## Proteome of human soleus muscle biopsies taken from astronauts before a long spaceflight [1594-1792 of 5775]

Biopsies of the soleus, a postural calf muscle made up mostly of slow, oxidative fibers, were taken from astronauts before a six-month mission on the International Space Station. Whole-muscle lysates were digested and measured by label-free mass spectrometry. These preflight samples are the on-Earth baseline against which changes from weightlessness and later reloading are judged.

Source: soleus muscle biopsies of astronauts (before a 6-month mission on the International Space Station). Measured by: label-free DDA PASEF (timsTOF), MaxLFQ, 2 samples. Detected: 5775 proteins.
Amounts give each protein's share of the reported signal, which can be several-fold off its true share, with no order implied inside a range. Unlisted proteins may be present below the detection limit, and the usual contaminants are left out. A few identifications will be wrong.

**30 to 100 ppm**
A1BG, Alpha-1B-glycoprotein
ACOX2, Peroxisomal acyl-coenzyme A oxidase 2
ACY1, Aminoacylase-1
ADA, Adenosine deaminase
ADAM12, Disintegrin and metalloproteinase domain-containing protein 12
AGO3, Protein argonaute-3
AKAP10, A-kinase anchor protein 10, mitochondrial
APOC3, Apolipoprotein C-III
ARF4, ADP-ribosylation factor 4
ARHGAP18, Rho GTPase-activating protein 18
ARHGAP35, Rho GTPase-activating protein 35
ARNT, Aryl hydrocarbon receptor nuclear translocator
ATG5, Autophagy protein 5
ATIC, Bifunctional purine biosynthesis protein ATIC
ATP1A1, Sodium/potassium-transporting ATPase subunit alpha-1
ATRX, Transcriptional regulator ATRX
ATXN3, Ataxin-3
AVEN, Cell death regulator Aven
BARGIN/SH3BP1, Bargin
BCKDHA, 2-oxoisovalerate dehydrogenase subunit alpha, mitochondrial
BCLAF1, Bcl-2-associated transcription factor 1
BORCS7, BLOC-1-related complex subunit 7
CA4, Carbonic anhydrase 4
CAMK1, Calcium/calmodulin-dependent protein kinase type 1
CAVIN4, Caveolae-associated protein 4
CCAR2, Cell cycle and apoptosis regulator protein 2
CCDC80, Coiled-coil domain-containing protein 80
CDC42, Cell division control protein 42 homolog
CHFR, E3 ubiquitin-protein ligase CHFR
CLEC16A, Protein CLEC16A
CLTC, Clathrin heavy chain 1
CLUH, Clustered mitochondria protein homolog
COL15A1, Collagen alpha-1(XV) chain
COL4A1, Collagen alpha-1(IV) chain
COMMD6, COMM domain-containing protein 6
COPB2, Coatomer subunit beta'
CPSF1, Cleavage and polyadenylation specificity factor subunit 1
CRIP2, Cysteine-rich protein 2
CSTF3, Cleavage stimulation factor subunit 3
CTSL, Procathepsin L
CTTN, Src substrate cortactin
CUX1, Protein CASP
DARS1, Aspartate--tRNA ligase, cytoplasmic
DCBLD2, Discoidin, CUB and LCCL domain-containing protein 2
DDX1, ATP-dependent RNA helicase DDX1
DDX31, ATP-dependent DNA helicase DDX31
DNAJA4, DnaJ homolog subfamily A member 4
DNAJB9, DnaJ homolog subfamily B member 9
DOCK1, Dedicator of cytokinesis protein 1
EIF2S2, Eukaryotic translation initiation factor 2 subunit 2
ENO2, Gamma-enolase
EPRS1, Bifunctional glutamate/proline--tRNA ligase
G3BP1, Ras GTPase-activating protein-binding protein 1
GALNS, N-acetylgalactosamine-6-sulfatase
GNL2, Nucleolar GTP-binding protein 2
GPS1, COP9 signalosome complex subunit 1
GREM2/GREM1, Gremlin-2
GSDME, Gasdermin-E
GSPT1, Eukaryotic peptide chain release factor GTP-binding subunit ERF3A
GTF3C4, General transcription factor 3C polypeptide 4
HDHD2, Haloacid dehalogenase-like hydrolase domain-containing protein 2
HLA-A, HLA class I histocompatibility antigen, A alpha chain
HSPB8, Heat shock protein beta-8
HUWE1, E3 ubiquitin-protein ligase HUWE1
HYPK, Huntingtin-interacting protein K
IGF1R, Insulin-like growth factor 1 receptor
ILF3, Interleukin enhancer-binding factor 3
IRAG2, Inositol 1,4,5-triphosphate receptor associated 2
KARS1, Lysine--tRNA ligase
LEMD2, LEM domain-containing protein 2
LPIN1, Phosphatidate phosphatase LPIN1
LRBA, Lipopolysaccharide-responsive and beige-like anchor protein
LRRC8C, Volume-regulated anion channel subunit LRRC8C
LTN1, E3 ubiquitin-protein ligase listerin
LUC7L, Putative RNA-binding protein Luc7-like 1
LYRM7, Complex III assembly factor LYRM7
MALT1, Mucosa-associated lymphoid tissue lymphoma translocation protein 1
MAP2K3, Dual specificity mitogen-activated protein kinase kinase 3
MAP3K20, Mitogen-activated protein kinase kinase kinase 20
MAPK3, Mitogen-activated protein kinase 3
MAPT, Microtubule-associated protein tau
MAT2A, S-adenosylmethionine synthase isoform type-2
METAP2, Methionine aminopeptidase 2
MFN2, Mitofusin-2
MICOS10, MICOS complex subunit MIC10
MON2, Protein MON2 homolog
MRPL18, Large ribosomal subunit protein uL18m
MRPL43, Large ribosomal subunit protein mL43
MT-ND1, NADH-ubiquinone oxidoreductase chain 1
MTMR9, Myotubularin-related protein 9
MTX1, Metaxin-1
MYO1B, Unconventional myosin-Ib
NASP, Nuclear autoantigenic sperm protein
NBAS, NBAS subunit of NRZ tethering complex
NCAPG, Condensin complex subunit 3
NFKB2, Nuclear factor NF-kappa-B p100 subunit
NFS1, Cysteine desulfurase
NGDN, Neuroguidin
NIT2, Omega-amidase NIT2
NPM1, Nucleophosmin
OGT, UDP-N-acetylglucosamine--peptide N-acetylglucosaminyltransferase 110 kDa subunit
ORC4, Origin recognition complex subunit 4
OXSM, 3-oxoacyl-[acyl-carrier-protein] synthase, mitochondrial
OXSR1, Serine/threonine-protein kinase OSR1
PAK2, Serine/threonine-protein kinase PAK 2
PCM1, Pericentriolar material 1 protein
PDCD6IP, Programmed cell death 6-interacting protein
PDZRN3, E3 ubiquitin-protein ligase PDZRN3
PFDN6, Prefoldin subunit 6
PGM5, Phosphoglucomutase-like protein 5
PIH1D1, PIH1 domain-containing protein 1
PMM2, Phosphomannomutase 2
POLDIP2, Polymerase delta-interacting protein 2
PON1, Serum paraoxonase/arylesterase 1
PPFIA1, Liprin-alpha-1
PPP2R2A, Serine/threonine-protein phosphatase 2A 55 kDa regulatory subunit B alpha isoform
PRELP, Prolargin
PRKAA1, 5'-AMP-activated protein kinase catalytic subunit alpha-1
PRKAB2, 5'-AMP-activated protein kinase subunit beta-2
PRRC1, Protein PRRC1
PSMB3, Proteasome subunit beta type-3
PSMC2, 26S proteasome regulatory subunit 7
PSMC5, 26S proteasome regulatory subunit 8
PSMC6, 26S proteasome regulatory subunit 10B
PSMD13, 26S proteasome non-ATPase regulatory subunit 13
PTGR1, Prostaglandin reductase 1
PTMA, Prothymosin alpha
PTMS, Parathymosin
RAB11B, Ras-related protein Rab-11B
RAB4B, Ras-related protein Rab-4B
RABEP1, Rab GTPase-binding effector protein 1
RAD23A, UV excision repair protein RAD23 homolog A
RAP1B/RAP1BL, Ras-related protein Rap-1b
RDH13, Retinol dehydrogenase 13
RERE, Arginine-glutamic acid dipeptide repeats protein
RFC3, Replication factor C subunit 3
RGPD3/RGPD4, RanBP2-like and GRIP domain-containing protein 3
RMND5A, E3 ubiquitin-protein transferase RMND5A
RNF34, E3 ubiquitin-protein ligase RNF34
RNPEP, Aminopeptidase B
RPL10A, Large ribosomal subunit protein uL1
RPL22, Large ribosomal subunit protein eL22
RPS27, Small ribosomal subunit protein eS27
RPS5, Small ribosomal subunit protein uS7
RPS6, Small ribosomal subunit protein eS6
RRM2, Ribonucleoside-diphosphate reductase subunit M2
SCAMP3, Secretory carrier-associated membrane protein 3
SGCG, Gamma-sarcoglycan
SGMS2, Phosphatidylcholine:ceramide cholinephosphotransferase 2
SGPL1, Sphingosine-1-phosphate lyase 1
SGTA, Small glutamine-rich tetratricopeptide repeat-containing protein alpha
SIK3, Serine/threonine-protein kinase SIK3
SIRT6, NAD-dependent protein deacylase sirtuin-6
SKP1, S-phase kinase-associated protein 1
SLC4A1, Band 3 anion transport protein
SMAD1, Mothers against decapentaplegic homolog 1
SMPD1, Sphingomyelin phosphodiesterase
SMTN, Smoothelin
SNRPG/SNRPGP15, Small nuclear ribonucleoprotein G
SRRM2, Serine/arginine repetitive matrix protein 2
SSPN, Sarcospan
STAT2, Signal transducer and activator of transcription 2
STAT3, Signal transducer and activator of transcription 3
STK3, Serine/threonine-protein kinase 3
STX10, Syntaxin-10
SUOX, Sulfite oxidase, mitochondrial
TAF2, Transcription initiation factor TFIID subunit 2
TBC1D5, TBC1 domain family member 5
TBCA, Tubulin-specific chaperone A
TBK1, Serine/threonine-protein kinase TBK1
TCIRG1, V-type proton ATPase 116 kDa subunit a 3
TMED10, Transmembrane emp24 domain-containing protein 10
TMEM11, Transmembrane protein 11, mitochondrial
TMEM205, Transmembrane protein 205
TMEM70, Transmembrane protein 70, mitochondrial
TMEM87A, Transmembrane protein 87A
TMF1, TATA element modulatory factor
TMOD1, Tropomodulin-1
TNFAIP3, Tumor necrosis factor alpha-induced protein 3
TNPO3, Transportin-3
TNRC6B, Trinucleotide repeat-containing gene 6B protein
TOP1, DNA topoisomerase 1
TPP2, Tripeptidyl-peptidase 2
TRAF6, TNF receptor-associated factor 6
TRAPPC2L, Trafficking protein particle complex subunit 2-like protein
TRIM33, E3 ubiquitin-protein ligase TRIM33
TUBB2A, Tubulin beta-2A chain
TWF2, Twinfilin-2
U2SURP, U2 snRNP-associated SURP motif-containing protein
UBA6, Ubiquitin-like modifier-activating enzyme 6
UBASH3B, Ubiquitin-associated and SH3 domain-containing protein B
UBE2G1, Ubiquitin-conjugating enzyme E2 G1
UBE3C, Ubiquitin-protein ligase E3C
UGGT1, UDP-glucose:glycoprotein glucosyltransferase 1
UPP1, Uridine phosphorylase 1
WASF1, Actin-binding protein WASF1
WDR91, WD repeat-containing protein 91
WNK1, Serine/threonine-protein kinase WNK1
ZBTB1, Zinc finger and BTB domain-containing protein 1